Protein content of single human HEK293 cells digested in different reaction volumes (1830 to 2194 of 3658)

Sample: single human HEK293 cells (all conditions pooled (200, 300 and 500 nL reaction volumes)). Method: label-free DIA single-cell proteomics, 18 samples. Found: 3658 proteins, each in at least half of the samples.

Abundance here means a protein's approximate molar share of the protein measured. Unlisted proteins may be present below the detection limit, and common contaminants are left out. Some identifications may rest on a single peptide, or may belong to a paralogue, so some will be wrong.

| gene name | accession | abundance (ppm) | seen in |
| --- | --- | --- | --- |
| RBBP9 | O75884 | 41 | 15/18 |
| ZNF428 | Q96B54 | 41 | 14/18 |
| UQCRC1 | P31930 | 41 | 13/18 |
| ZNF326 | Q5BKZ1 | 40 | 9/18 |
| MT-ND5 | P03915 | 40 | 14/18 |
| CPVL | Q9H3G5 | 40 | 18/18 |
| NOL11 | Q9H8H0 | 40 | 18/18 |
| XPOT | O43592 | 40 | 18/18 |
| GNE | Q9Y223 | 40 | 14/18 |
| UBA6 | A0AVT1 | 40 | 14/18 |
| CA8 | P35219 | 40 | 18/18 |
| PATL1 | Q86TB9 | 40 | 15/18 |
| ALKBH5 | Q6P6C2 | 40 | 17/18 |
| POLR2H | P52434 | 40 | 18/18 |
| DPCD | Q9BVM2 | 40 | 18/18 |
| RALB | P11234 | 40 | 16/18 |
| SH3BGRL2 | Q9UJC5 | 40 | 16/18 |
| LYPLA2 | O95372 | 40 | 18/18 |
| POLR2E | P19388 | 40 | 16/18 |
| NUDT4 | Q9NZJ9 | 40 | 17/18 |
| SUPT6H | Q7KZ85 | 40 | 15/18 |
| CYB5B | O43169 | 40 | 17/18 |
| RIDA | P52758 | 40 | 16/18 |
| UTP25 | Q68CQ4 | 40 | 15/18 |
| GEMIN2 | O14893 | 40 | 18/18 |
| BLOC1S1 | P78537 | 40 | 18/18 |
| RANGRF | Q9HD47 | 40 | 18/18 |
| STK24 | Q9Y6E0 | 40 | 16/18 |
| CUL2 | Q13617 | 40 | 11/18 |
| RTF1 | Q92541 | 40 | 10/18 |
| MMGT1 | Q8N4V1 | 40 | 12/18 |
| AGPS | O00116 | 40 | 12/18 |
| PPP4C | P60510 | 40 | 16/18 |
| TMED1 | Q13445 | 40 | 18/18 |
| LSM14B | Q9BX40 | 39 | 15/18 |
| SEC24C | P53992 | 39 | 15/18 |
| LRPAP1 | P30533 | 39 | 17/18 |
| HSDL2 | Q6YN16 | 39 | 13/18 |
| ATP6V1H | Q9UI12 | 39 | 11/18 |
| CCDC25 | Q86WR0 | 39 | 18/18 |
| C19orf25 | Q9UFG5 | 39 | 11/18 |
| SETD7 | Q8WTS6 | 39 | 11/18 |
| MDP1 | Q86V88 | 39 | 18/18 |
| IDI1 | Q13907 | 39 | 15/18 |
| RABGAP1 | Q9Y3P9 | 39 | 15/18 |
| CCDC117 | Q8IWD4 | 39 | 18/18 |
| RPRD1A | Q96P16 | 39 | 18/18 |
| PUM3 | Q15397 | 39 | 13/18 |
| THYN1 | Q9P016 | 39 | 15/18 |
| NOP14 | P78316 | 39 | 9/18 |
| RNF126 | Q9BV68 | 39 | 18/18 |
| L1RE1 | Q9UN81 | 39 | 18/18 |
| AP1B1 | Q10567 | 39 | 14/18 |
| NFATC2IP | Q8NCF5 | 39 | 17/18 |
| BOP1 | Q14137 | 39 | 17/18 |
| GMDS | O60547 | 39 | 12/18 |
| RHOA | P61586 | 39 | 10/18 |
| HSDL1 | Q3SXM5 | 38 | 18/18 |
| OGDH | Q02218 | 38 | 16/18 |
| SNX1 | Q13596 | 38 | 17/18 |
| GABPA | Q06546 | 38 | 18/18 |
| NDUFB9 | Q9Y6M9 | 38 | 15/18 |
| PCYOX1 | Q9UHG3 | 38 | 17/18 |
| HSPB1 | P04792 | 38 | 17/18 |
| HACD2 | Q6Y1H2 | 38 | 18/18 |
| PSMG4 | Q5JS54 | 38 | 16/18 |
| NOL10 | Q9BSC4 | 38 | 12/18 |
| ERGIC3 | Q9Y282 | 38 | 17/18 |
| TMX3 | Q96JJ7 | 38 | 17/18 |
| GID8 | Q9NWU2 | 38 | 18/18 |
| MSI2 | Q96DH6 | 38 | 14/18 |
| MRPS17 | Q9Y2R5 | 38 | 16/18 |
| RBM27 | Q9P2N5 | 38 | 14/18 |
| ACOT13 | Q9NPJ3 | 38 | 16/18 |
| ABCB10 | Q9NRK6 | 38 | 14/18 |
| PPWD1 | Q96BP3 | 38 | 15/18 |
| GATD1 | Q8NB37 | 38 | 18/18 |
| EXOSC7 | Q15024 | 38 | 18/18 |
| PEX14 | O75381 | 38 | 14/18 |
| CHAF1B | Q13112 | 37 | 18/18 |
| ASAH1 | Q13510 | 37 | 18/18 |
| RAVER1 | Q8IY67 | 37 | 17/18 |
| AARSD1 | Q9BTE6 | 37 | 18/18 |
| PPM1F | P49593 | 37 | 15/18 |
| HESX1 | Q9UBX0 | 37 | 18/18 |
| GGPS1 | O95749 | 37 | 18/18 |
| XRCC4 | Q13426 | 37 | 18/18 |
| HARS2 | P49590 | 37 | 17/18 |
| NUP107 | P57740 | 37 | 11/18 |
| MCFD2 | Q8NI22 | 37 | 17/18 |
| KHDRBS3 | O75525 | 37 | 18/18 |
| NXF1 | Q9UBU9 | 37 | 10/18 |
| OGA | O60502 | 37 | 16/18 |
| FXYD6 | Q9H0Q3 | 37 | 15/18 |
| RPS26 | P62854 | 37 | 13/18 |
| AKAP8 | O43823 | 37 | 17/18 |
| CORO1B | Q9BR76 | 37 | 18/18 |
| NOC4L | Q9BVI4 | 37 | 14/18 |
| NT5DC2 | Q9H857 | 37 | 16/18 |
| IDE | P14735 | 37 | 9/18 |
| HNRNPH2 | P55795 | 37 | 13/18 |
| ZC3HAV1 | Q7Z2W4 | 37 | 11/18 |
| EHD4 | Q9H223 | 37 | 14/18 |
| PPIG | Q13427 | 37 | 18/18 |
| MRPS18B | Q9Y676 | 37 | 11/18 |
| IVD | P26440 | 37 | 16/18 |
| CPSF1 | Q10570 | 37 | 17/18 |
| TDP2 | O95551 | 37 | 18/18 |
| GCHFR | P30047 | 37 | 17/18 |
| MRPS9 | P82933 | 37 | 14/18 |
| ALDH4A1 | P30038 | 36 | 17/18 |
| ARG2 | P78540 | 36 | 18/18 |
| SLC7A1 | P30825 | 36 | 18/18 |
| PRPF4 | O43172 | 36 | 13/18 |
| MAP2K2 | P36507 | 36 | 18/18 |
| CPSF3 | Q9UKF6 | 36 | 16/18 |
| BAZ1B | Q9UIG0 | 36 | 17/18 |
| RNF20 | Q5VTR2 | 36 | 13/18 |
| ELMOD2 | Q8IZ81 | 36 | 15/18 |
| SCYL1 | Q96KG9 | 36 | 18/18 |
| BRD4 | O60885 | 36 | 17/18 |
| KIN | O60870 | 36 | 18/18 |
| GLYR1 | Q49A26 | 36 | 18/18 |
| SNF8 | Q96H20 | 36 | 18/18 |
| PDCD6 | O75340 | 36 | 17/18 |
| CAPZA2 | P47755 | 36 | 13/18 |
| AARS2 | Q5JTZ9 | 36 | 17/18 |
| HPF1 | Q9NWY4 | 36 | 16/18 |
| HSD17B11 | Q8NBQ5 | 36 | 17/18 |
| GALT | P07902 | 36 | 18/18 |
| COA7 | Q96BR5 | 36 | 18/18 |
| GCLM | P48507 | 36 | 17/18 |
| IBA57 | Q5T440 | 36 | 17/18 |
| MRPL14 | Q6P1L8 | 36 | 18/18 |
| ALG8 | Q9BVK2 | 36 | 16/18 |
| DDX42 | Q86XP3 | 36 | 9/18 |
| SMAP2 | Q8WU79 | 36 | 16/18 |
| TAB1 | Q15750 | 35 | 16/18 |
| BCAS2 | O75934 | 35 | 18/18 |
| MAX | P61244 | 35 | 18/18 |
| TXNDC9 | O14530 | 35 | 18/18 |
| RBM22 | Q9NW64 | 35 | 17/18 |
| TIMELESS | Q9UNS1 | 35 | 14/18 |
| AGTRAP | Q6RW13 | 35 | 18/18 |
| NIF3L1 | Q9GZT8 | 35 | 18/18 |
| SPTLC1 | O15269 | 35 | 16/18 |
| HLTF | Q14527 | 35 | 15/18 |
| MTREX | P42285 | 35 | 9/18 |
| SLC38A1 | Q9H2H9 | 35 | 17/18 |
| ECI2 | O75521 | 35 | 18/18 |
| PITRM1 | Q5JRX3 | 35 | 11/18 |
| RNPS1 | Q15287 | 35 | 17/18 |
| ASPH | Q12797 | 35 | 18/18 |
| DENND4A | Q7Z401 | 35 | 17/18 |
| ARMT1 | Q9H993 | 35 | 18/18 |
| LRATD2 | Q96KN1 | 35 | 17/18 |
| RHOT2 | Q8IXI1 | 35 | 11/18 |
| BROX | Q5VW32 | 35 | 18/18 |
| DPP9 | Q86TI2 | 35 | 17/18 |
| DHPS | P49366 | 35 | 18/18 |
| SUDS3 | Q9H7L9 | 35 | 18/18 |
| MOV10 | Q9HCE1 | 35 | 16/18 |
| MAP2K3 | P46734 | 35 | 17/18 |
| SYPL1 | Q16563 | 35 | 17/18 |
| COPS7A | Q9UBW8 | 35 | 18/18 |
| SETD3 | Q86TU7 | 35 | 14/18 |
| BUD31 | P41223 | 35 | 17/18 |
| PTPA | Q15257 | 34 | 18/18 |
| UBA3 | Q8TBC4 | 34 | 18/18 |
| IMPA1 | P29218 | 34 | 17/18 |
| CAPN2 | P17655 | 34 | 17/18 |
| BPNT1 | O95861 | 34 | 12/18 |
| FKBP8 | Q14318 | 34 | 18/18 |
| UBAP2 | Q5T6F2 | 34 | 15/18 |
| DBR1 | Q9UK59 | 34 | 18/18 |
| FAHD2A | Q96GK7 | 34 | 17/18 |
| CRNKL1 | Q9BZJ0 | 34 | 15/18 |
| RPS24 | P62847 | 34 | 14/18 |
| BAG6 | P46379 | 34 | 16/18 |
| TSFM | P43897 | 34 | 17/18 |
| B4GALT1 | P15291 | 34 | 16/18 |
| DDX24 | Q9GZR7 | 34 | 15/18 |
| HAX1 | O00165 | 34 | 18/18 |
| SMARCA4 | P51532 | 34 | 12/18 |
| AUP1 | Q9Y679 | 34 | 16/18 |
| ARGLU1 | Q9NWB6 | 34 | 17/18 |
| XRCC1 | P18887 | 34 | 16/18 |
| CMTM4 | Q8IZR5 | 34 | 13/18 |
| DDX52 | Q9Y2R4 | 34 | 13/18 |
| FMR1 | Q06787 | 34 | 14/18 |
| PTGES2 | Q9H7Z7 | 34 | 16/18 |
| TMEM106B | Q9NUM4 | 34 | 17/18 |
| RPS6KA1 | Q15418 | 34 | 16/18 |
| SEPTIN8 | Q92599 | 34 | 16/18 |
| ZC3H14 | Q6PJT7 | 34 | 17/18 |
| BMS1 | Q14692 | 34 | 13/18 |
| GABARAP | O95166 | 33 | 15/18 |
| NUDCD3 | Q8IVD9 | 33 | 18/18 |
| GNS | P15586 | 33 | 17/18 |
| PPP6C | O00743 | 33 | 18/18 |
| RNASEH2A | O75792 | 33 | 13/18 |
| SEC16A | O15027 | 33 | 17/18 |
| NOPCHAP1 | Q8N5I9 | 33 | 17/18 |
| CASP7 | P55210 | 33 | 18/18 |
| YTHDC1 | Q96MU7 | 33 | 13/18 |
| DNAJC21 | Q5F1R6 | 33 | 16/18 |
| CNOT9 | Q92600 | 33 | 18/18 |
| ORC5 | O43913 | 33 | 18/18 |
| LAGE3 | Q14657 | 33 | 18/18 |
| ASDURF | L0R819 | 33 | 15/18 |
| SERPINB1 | P30740 | 33 | 18/18 |
| NUCB2 | P80303 | 33 | 10/18 |
| CSTF1 | Q05048 | 33 | 17/18 |
| MCMBP | Q9BTE3 | 33 | 18/18 |
| REEP4 | Q9H6H4 | 33 | 16/18 |
| HLA-B | P01889 | 33 | 17/18 |
| STXBP1 | P61764 | 33 | 17/18 |
| EPS15L1 | Q9UBC2 | 33 | 18/18 |
| XPO5 | Q9HAV4 | 33 | 14/18 |
| C12orf57 | Q99622 | 33 | 13/18 |
| DCAF16 | Q9NXF7 | 33 | 16/18 |
| POLD1 | P28340 | 33 | 12/18 |
| TIMMDC1 | Q9NPL8 | 32 | 17/18 |
| ARFIP2 | P53365 | 32 | 18/18 |
| DNAAF10 | Q96MX6 | 32 | 18/18 |
| ZNF768 | Q9H5H4 | 32 | 18/18 |
| DYNC1LI2 | O43237 | 32 | 18/18 |
| POLR3K | Q9Y2Y1 | 32 | 18/18 |
| ATG5 | Q9H1Y0 | 32 | 15/18 |
| PM20D2 | Q8IYS1 | 32 | 17/18 |
| NDUFA12 | Q9UI09 | 32 | 18/18 |
| MAPKAPK3 | Q16644 | 32 | 13/18 |
| CARHSP1 | Q9Y2V2 | 32 | 16/18 |
| FTSJ1 | Q9UET6 | 32 | 17/18 |
| HIBCH | Q6NVY1 | 32 | 18/18 |
| PPARD | Q03181 | 32 | 17/18 |
| WARS2 | Q9UGM6 | 32 | 18/18 |
| TKFC | Q3LXA3 | 32 | 18/18 |
| MED18 | Q9BUE0 | 32 | 18/18 |
| RBM26 | Q5T8P6 | 32 | 9/18 |
| TXN2 | Q99757 | 32 | 14/18 |
| UBR7 | Q8N806 | 32 | 17/18 |
| PRDM2 | Q13029 | 32 | 18/18 |
| DDX20 | Q9UHI6 | 32 | 12/18 |
| MRPL23 | Q16540 | 32 | 15/18 |
| CTNND1 | O60716 | 32 | 12/18 |
| YIF1A | O95070 | 32 | 18/18 |
| PREB | Q9HCU5 | 31 | 18/18 |
| HMBS | P08397 | 31 | 15/18 |
| FLII | Q13045 | 31 | 15/18 |
| NIBAN2 | Q96TA1 | 31 | 14/18 |
| CAT | P04040 | 31 | 14/18 |
| PDIA5 | Q14554 | 31 | 18/18 |
| NRF1 | Q16656 | 31 | 17/18 |
| NELFB | Q8WX92 | 31 | 18/18 |
| SCPEP1 | Q9HB40 | 31 | 17/18 |
| IRGQ | Q8WZA9 | 31 | 17/18 |
| NEMF | O60524 | 31 | 15/18 |
| RBMXL3 | Q8N7X1 | 31 | 14/18 |
| AGL | P35573 | 31 | 16/18 |
| ARHGAP1 | Q07960 | 31 | 15/18 |
| ABCD3 | P28288 | 31 | 11/18 |
| DHX16 | O60231 | 31 | 13/18 |
| RBM5 | P52756 | 31 | 16/18 |
| POLR2C | P19387 | 31 | 15/18 |
| CCAR1 | Q8IX12 | 31 | 12/18 |
| PPP4R2 | Q9NY27 | 31 | 16/18 |
| HSBP1 | O75506 | 31 | 17/18 |
| SEC23B | Q15437 | 31 | 16/18 |
| CDC40 | O60508 | 31 | 18/18 |
| NFIA | Q12857 | 31 | 18/18 |
| PLS1 | Q14651 | 31 | 15/18 |
| ENOPH1 | Q9UHY7 | 31 | 13/18 |
| NCAM1 | P13591 | 31 | 17/18 |
| MRPL47 | Q9HD33 | 31 | 10/18 |
| HPCAL1 | P37235 | 31 | 17/18 |
| HSPA6 | P17066 | 31 | 18/18 |
| SRC | P12931 | 31 | 17/18 |
| PAF1 | Q8N7H5 | 31 | 18/18 |
| CCDC47 | Q96A33 | 31 | 18/18 |
| IER3IP1 | Q9Y5U9 | 31 | 15/18 |
| PABPC3 | Q9H361 | 31 | 18/18 |
| SCARB2 | Q14108 | 30 | 15/18 |
| RFC1 | P35251 | 30 | 12/18 |
| GTPBP10 | A4D1E9 | 30 | 9/18 |
| RFT1 | Q96AA3 | 30 | 18/18 |
| CASC3 | O15234 | 30 | 9/18 |
| PAWR | Q96IZ0 | 30 | 15/18 |
| CCDC85C | A6NKD9 | 30 | 17/18 |
| EIF2B5 | Q13144 | 30 | 18/18 |
| CKAP5 | Q14008 | 30 | 9/18 |
| TRAPPC1 | Q9Y5R8 | 30 | 15/18 |
| MRPL40 | Q9NQ50 | 30 | 18/18 |
| POLD3 | Q15054 | 30 | 12/18 |
| P3H1 | Q32P28 | 30 | 16/18 |
| RIOX2 | Q8IUF8 | 30 | 17/18 |
| TP53BP1 | Q12888 | 30 | 18/18 |
| HS1BP3 | Q53T59 | 30 | 16/18 |
| EPS15 | P42566 | 29 | 14/18 |
| RRP8 | O43159 | 29 | 14/18 |
| BOD1 | Q96IK1 | 29 | 14/18 |
| STXBP3 | O00186 | 29 | 15/18 |
| CDC27 | P30260 | 29 | 17/18 |
| GOLT1B | Q9Y3E0 | 29 | 17/18 |
| GLIPR2 | Q9H4G4 | 29 | 18/18 |
| RNASEH2B | Q5TBB1 | 29 | 18/18 |
| ARLN | Q8WVX3 | 29 | 16/18 |
| LMAN2L | Q9H0V9 | 29 | 17/18 |
| THOC6 | Q86W42 | 29 | 9/18 |
| CADM1 | Q9BY67 | 29 | 18/18 |
| POLR3F | Q9H1D9 | 29 | 16/18 |
| RRP12 | Q5JTH9 | 29 | 10/18 |
| GMPR2 | Q9P2T1 | 29 | 18/18 |
| RPP38 | P78345 | 29 | 18/18 |
| NELFE | P18615 | 29 | 13/18 |
| RMDN1 | Q96DB5 | 29 | 18/18 |
| GEMIN7 | Q9H840 | 29 | 18/18 |
| BID | P55957 | 29 | 11/18 |
| CUL1 | Q13616 | 29 | 13/18 |
| NUP133 | Q8WUM0 | 29 | 17/18 |
| TMED8 | Q6PL24 | 29 | 14/18 |
| GRPEL2 | Q8TAA5 | 29 | 18/18 |
| NUCB1 | Q02818 | 29 | 11/18 |
| EYA3 | Q99504 | 29 | 17/18 |
| DDT | P30046 | 29 | 15/18 |
| GCLC | P48506 | 29 | 18/18 |
| DBNL | Q9UJU6 | 29 | 12/18 |
| GLG1 | Q92896 | 29 | 17/18 |
| ARMC1 | Q9NVT9 | 29 | 17/18 |
| ADPRS | Q9NX46 | 29 | 17/18 |
| CYB5R1 | Q9UHQ9 | 29 | 17/18 |
| ISCA2 | Q86U28 | 28 | 17/18 |
| CYRIB | Q9NUQ9 | 28 | 16/18 |
| APOO | Q9BUR5 | 28 | 18/18 |
| MRPL2 | Q5T653 | 28 | 16/18 |
| NELFA | Q9H3P2 | 28 | 10/18 |
| YIPF5 | Q969M3 | 28 | 18/18 |
| ARIH2 | O95376 | 28 | 18/18 |
| LAMTOR1 | Q6IAA8 | 28 | 9/18 |
| POLR1G | O15446 | 28 | 13/18 |
| NUDT16L1 | Q9BRJ7 | 28 | 16/18 |
| DESI1 | Q6ICB0 | 28 | 18/18 |
| BLVRB | P30043 | 28 | 9/18 |
| PWP2 | Q15269 | 28 | 13/18 |
| GALM | Q96C23 | 28 | 18/18 |
| DNAAF5 | Q86Y56 | 28 | 10/18 |
| MRPS34 | P82930 | 28 | 14/18 |
| DCTN6 | O00399 | 28 | 18/18 |
| CRK | P46108 | 28 | 17/18 |
| GPATCH11 | Q8N954 | 28 | 18/18 |
| TSSC4 | Q9Y5U2 | 28 | 18/18 |
| GNA13 | Q14344 | 28 | 17/18 |
| BUD23 | O43709 | 28 | 18/18 |
| TRIM33 | Q9UPN9 | 28 | 12/18 |
| WRNIP1 | Q96S55 | 28 | 10/18 |
| WASF2 | Q9Y6W5 | 28 | 16/18 |
| RPF2 | Q9H7B2 | 28 | 17/18 |
| NDUFS2 | O75306 | 28 | 18/18 |
| TUBB2A | Q13885 | 28 | 18/18 |
| EXOC3 | O60645 | 28 | 14/18 |
| MOGS | Q13724 | 27 | 17/18 |
| ARMC6 | Q6NXE6 | 27 | 16/18 |
| DMAC2 | Q9NW81 | 27 | 16/18 |
| COASY | Q13057 | 27 | 18/18 |
| CROCC | Q5TZA2 | 27 | 18/18 |